# Phyh – Phytanoyl-CoA dioxygenase, peroxisomal, Rattus norvegicus

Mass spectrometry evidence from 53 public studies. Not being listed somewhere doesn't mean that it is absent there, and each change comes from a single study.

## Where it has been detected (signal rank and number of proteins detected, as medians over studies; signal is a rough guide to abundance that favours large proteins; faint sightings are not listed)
* liver | #420 of 3300 (13 studies, middle half 370 to 560)
* cultured neuronal cells | #620 of 6300 (1 study)
* kidney tubules | #880 of 5900 (1 study)
* liver microtissues | #350 of 880 (1 study)
* right ventricle | #900 of 5300 (1 study)
* left ventricle | #930 of 5400 (1 study)
* heart left ventricle | #770 of 3300 (4 studies, 660 to 1000)
* heart | #860 of 4000 (11 studies, middle half 770 to 910)
* spinal cord | #1100 of 6200 (3 studies, 890 to 4000)
* primary hepatocytes | #690 of 2200 (1 study)
* kidney | #970 of 4000 (6 studies, 720 to 1500)
* heart ventricle | #820 of 2100 (1 study)
* glomerulus | #1400 of 6200 (1 study)
* cardiomyocytes | #1200 of 4000 (3 studies, 880 to 2600)
* left atrium | #1600 of 5600 (1 study)
* right atrium | #1700 of 5700 (1 study)
* trigeminal ganglion | #1500 of 4800 (1 study)
* atrial cardiomyocytes | #2000 of 4400 (1 study)
* INS-1 832/13 cells | #1800 of 3200 (1 study)
* testis | #1900 of 2900 (3 studies, 1700 to 3200)
* Sertoli cells | #2600 of 4400 (1 study)
* primitive heart tube | #3600 of 7100 (1 study)
* cerebellar white matter | #3100 of 4900 (1 study)
* neurointermediate lobe of pituitary | #4100 of 7800 (1 study)
* cerebellum molecular layer | #3500 of 5100 (1 study)
* hippocampus | #4800 of 8500 (2 studies, 4600 to 5000)
* frontal cortex | #4400 of 6700 (1 study)
* INS-1E cells | #6200 of 10000 (1 study)

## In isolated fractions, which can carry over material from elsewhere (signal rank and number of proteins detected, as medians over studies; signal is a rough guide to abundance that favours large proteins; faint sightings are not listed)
* right ventricle, mitochondria | #730 of 2500 (1 study)

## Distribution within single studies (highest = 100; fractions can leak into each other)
* left ventricle 100, right ventricle 98, left atrium 39, right atrium 37
* liver 100, kidney 31, heart 16, skeletal muscle 4, down to brain 1
* kidney 100, skeletal muscle 16, testis 16

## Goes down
* thapsigargin 200 nM (16 h) vs untreated [rat INS-1E insulinoma cells]: 2.1x (n=2)
* thapsigargin 200 nM (24 h) vs untreated [rat INS-1E insulinoma cells]: 2.4x (n=2)
* Tbx18 transduction vs GFP transduction [neonatal rat ventricular myocytes in culture]: 1.7x (n=5)

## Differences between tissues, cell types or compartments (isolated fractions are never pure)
* brain vs liver [Rattus norvegicus]: 21x lower (n=3)
* membrane fraction vs total lysate [Rattus norvegicus INS-1E cells]: 2x higher (n=3)
* kidney vs lung [Rattus norvegicus]: 31x higher (n=8, technical repeats)
* kidney vs liver [Rattus norvegicus]: 3.1x lower (n=3)
* tubules vs glomeruli, after ex vivo perifusion [Rattus norvegicus]: 2.5x higher (n=3)
* left atrium vs left ventricle [heart tissue of rats]: 2.5x lower (n=3)
* liver vs brain [Rattus norvegicus]: 110x higher (n=8, technical repeats)
* skeletal muscle vs liver, both fresh frozen [Rattus norvegicus]: 3.5x lower (n=4)
* right atrium vs right ventricle [heart tissue of rats]: 2.7x lower (n=3)
* skeletal muscle vs heart [Rattus norvegicus]: 3.4x lower (n=8, technical repeats)
* leg muscle vs kidney [Rattus norvegicus]: 5.2x lower (n=4)
* testis vs liver, both fresh frozen [Rattus norvegicus]: 5.1x lower (n=4)
* testis vs kidney [Rattus norvegicus]: 6x lower (n=4)
* testis vs liver [Rattus norvegicus]: 9.1x lower (n=3)